Human Huh7 hepatoma cells treated with 10 mM iron plus copper versus untreated (rows 1–227 of 682)

Huh7 human hepatoma cells were exposed for 24 hours to 10 mM ferric ammonium citrate with 3 µM copper and compared with untreated cells. In this model, adding trace copper to a high iron load turns a tolerated iron burden into marked toxicity, with loss of iron-sulfur cluster enzyme activity and mitochondrial dysfunction.

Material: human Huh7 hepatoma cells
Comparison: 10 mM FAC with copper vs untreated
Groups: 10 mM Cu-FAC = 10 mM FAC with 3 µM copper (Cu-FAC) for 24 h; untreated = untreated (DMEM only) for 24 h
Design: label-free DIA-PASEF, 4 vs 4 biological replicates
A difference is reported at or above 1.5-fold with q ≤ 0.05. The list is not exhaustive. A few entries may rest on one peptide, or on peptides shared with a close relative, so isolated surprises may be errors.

Of 9789 proteins tested, 497 were higher and 185 lower in “10 mM Cu-FAC” than in “untreated”.

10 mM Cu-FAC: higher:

| gene name | factor |
| --- | --- |
| CRYAB | 8.9x |
| GDF15 | 5.2x |
| GADD45B | 5.1x |
| ZFAND2A | 4.9x |
| NCOA4 | 4.9x |
| SERPINE1 | 4.9x |
| AREG | 4.7x |
| NPDC1 | 4.4x |
| TMEM59 | 4.3x |
| INHBE | 4.2x |
| NMB | 4.2x |
| F2RL1 | 4.1x |
| GADD45A | 4x |
| LRP10 | 3.9x |
| RNF24 | 3.9x |
| ITM2C | 3.9x |
| TNFRSF21 | 3.8x |
| SDC4 | 3.8x |
| UBL3 | 3.8x |
| NCF2 | 3.7x |
| LRP11 | 3.7x |
| APP | 3.7x |
| STC2 | 3.6x |
| TMEM248 | 3.6x |
| PTGDR2 | 3.5x |
| APLP2 | 3.5x |
| LTBP1 | 3.4x |
| ITM2B | 3.4x |
| MANSC1 | 3.4x |
| PTP4A1 | 3.3x |
| BGN | 3.3x |
| SLC40A1 | 3.3x |
| ARRDC3 | 3.3x |
| TRIB3 | 3.3x |
| LGR5 | 3.3x |
| TMEM127 | 3.3x |
| NPNT | 3.3x |
| TGFBI | 3.2x |
| TNFRSF10B | 3.2x |
| NDFIP2 | 3.2x |
| NDFIP1 | 3.2x |
| CRIM1 | 3.2x |
| LAPTM4A | 3.2x |
| SERPINF1 | 3.1x |
| ADIPOR1 | 3.1x |
| HMOX1 | 3.1x |
| TGFBR3 | 3.1x |
| NRP2 | 3x |
| CXCR4 | 3x |
| OSGIN1 | 3x |
| JUNB | 3x |
| SLC16A9 | 2.9x |
| NBR1 | 2.9x |
| LAPTM4B | 2.9x |
| HPN | 2.9x |
| LRRN1 | 2.9x |
| RASD1 | 2.9x |
| NTS | 2.9x |
| SPP1 | 2.8x |
| ACP5 | 2.8x |
| IL32 | 2.8x |
| WBP1L | 2.8x |
| ATF3 | 2.8x |
| TAX1BP1 | 2.7x |
| RNF11 | 2.7x |
| SQSTM1 | 2.7x |
| UGCG | 2.7x |
| TMEM132A | 2.7x |
| QPCT | 2.7x |
| MAP1LC3B2/MAP1LC3B | 2.7x |
| OXTR | 2.6x |
| TGFBR2 | 2.6x |
| LECT2 | 2.6x |
| BMPR1A | 2.6x |
| FGF19 | 2.6x |
| RNF19A | 2.6x |
| TTLL13 | 2.6x |
| ABHD14A | 2.5x |
| IL10RB | 2.5x |
| FN1 | 2.5x |
| RYK | 2.5x |
| SPINT1 | 2.5x |
| SLC7A11 | 2.5x |
| ZDHHC9 | 2.5x |
| PRTG | 2.5x |
| LRIG3 | 2.5x |
| UBD | 2.4x |
| SNN | 2.4x |
| CLSTN3 | 2.4x |
| SPRY2 | 2.4x |
| MVP | 2.4x |
| SLC36A4 | 2.4x |
| FZD5 | 2.4x |
| CCPG1 | 2.4x |
| AGT | 2.4x |
| QSOX1 | 2.4x |
| TMEM106C | 2.4x |
| TMEM51 | 2.4x |
| LRIG1 | 2.4x |
| CLDN12 | 2.4x |
| BNIP3 | 2.4x |
| ITGB8 | 2.3x |

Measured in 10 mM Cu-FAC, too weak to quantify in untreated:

| gene name | replicates detected |
| --- | --- |
| ADGRG1 | 4/4 |
| NR0B2 | 4/4 |
| SEMA3C | 4/4 |
| CXCL12 | 4/4 |
| BHLHE40 | 4/4 |
| IER5 | 4/4 |
| MMP11 | 4/4 |
| SPON2 | 4/4 |
| ACKR3 | 4/4 |
| SH3BP2 | 4/4 |
| BBC3 | 4/4 |
| CER1 | 4/4 |
| APLP1 | 4/4 |
| BAAT | 4/4 |
| TMEM200B | 4/4 |
| NECAB3 | 4/4 |
| FOS | 4/4 |
| RNF130 | 4/4 |
| PLA2G4C | 4/4 |
| CD83 | 4/4 |
| HIVEP2 | 4/4 |
| BHLHE41 | 4/4 |
| ARSI | 4/4 |
| TSPAN33 | 4/4 |

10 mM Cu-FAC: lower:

| symbol | factor |
| --- | --- |
| SCGB1A1 | 4x |
| DGKK | 3.4x |
| CHCHD2 | 3.4x |
| ID1 | 2.9x |
| PTTG1IP | 2.9x |
| TSPAN13 | 2.9x |
| CMC2 | 2.8x |
| ELOF1 | 2.8x |
| TBX2 | 2.6x |
| SERPINA3 | 2.5x |
| RPS6KA2 | 2.5x |
| CNBP | 2.4x |
| COX6B1 | 2.3x |
| TNFAIP8L1 | 2.3x |
| H3C1 | 2.3x |
| SAPCD2 | 2.3x |
| ARV1 | 2.3x |
| CFB | 2.2x |
| PAIP2 | 2.2x |
| CCNF | 2.2x |
| ZNF124 | 2.2x |
| NOMO2 | 2.2x |
| PSRC1 | 2.2x |
| CYP39A1 | 2.2x |
| FHL2 | 2.1x |
| MPV17L2 | 2.1x |
| IFT80 | 2.1x |
| LIMS1 | 2.1x |
| ZNF670 | 2.1x |
| METTL2A | 2x |
| POLR2K | 2x |
| RCHY1 | 2x |
| PTTG1 | 2x |
| CNOT8 | 2x |
| TIMM17A | 2x |
| PDX1 | 2x |
| GAS2L3 | 2x |
| NAA60 | 2x |
| CDKN3 | 2x |
| CDCA2 | 1.9x |
| FBXO5 | 1.9x |
| CRYBG1 | 1.9x |
| TUBA8 | 1.9x |
| CGRRF1 | 1.9x |
| CCDC34 | 1.9x |
| ATXN7L3B | 1.9x |
| SMIM26 | 1.9x |
| CCNB1 | 1.9x |
| CDC20 | 1.8x |
| CDO1 | 1.8x |
| NETO2 | 1.8x |
| COA4 | 1.8x |
| ANTKMT | 1.8x |
| SKI | 1.8x |
| TM2D2 | 1.8x |
| LEPROT | 1.8x |
| NUSAP1 | 1.8x |
| DLGAP5 | 1.8x |
| CYREN | 1.8x |
| CCDC167 | 1.8x |
| LIMS2 | 1.8x |
| PEG10 | 1.7x |
| TCF4 | 1.7x |
| MEA1 | 1.7x |
| HPGD | 1.7x |
| SKP2 | 1.7x |
| PPDPF | 1.7x |
| CHCHD7 | 1.7x |
| ZNF852 | 1.7x |
| MECOM | 1.7x |
| KNSTRN | 1.7x |
| RPLP0P6 | 1.7x |
| H3C15 | 1.7x |
| MTG2 | 1.7x |
| DYNC2I2 | 1.7x |
| CHCHD4 | 1.7x |
| POLD4 | 1.7x |
| PLK1 | 1.7x |
| HAL | 1.7x |
| CLDN23 | 1.7x |
| HMCES | 1.7x |
| CCDC142 | 1.7x |
| BRICD5 | 1.7x |
| CXXC5 | 1.7x |
| POLR2I | 1.7x |
| PIMREG | 1.7x |
| OIP5 | 1.7x |
| ZNF337 | 1.7x |
| KIF20A | 1.7x |
| CNEP1R1 | 1.7x |
| METTL2B | 1.7x |
| UGT2B11 | 1.7x |
| ZNF428 | 1.7x |
| TXNL1 | 1.7x |
| ASPM | 1.7x |
| LIMCH1 | 1.6x |
| MAPKBP1 | 1.6x |
| KAT6B | 1.6x |
| GTSE1 | 1.6x |
| AMOT | 1.6x |
| TUBA1C | 1.6x |

Alongside the iron-handling response, including NCOA4, the list is topped by stress proteins such as alpha-crystallin B, GADD45A and GADD45B, and ZFAND2A, a heat- and arsenite-inducible proteasome-associated factor. Several small mitochondrial respiratory-chain and assembly proteins, such as COX6B1, CMC2 and CHCHD2, decrease. The treatment is cytotoxic, so part of the profile may reflect cells under severe stress or dying.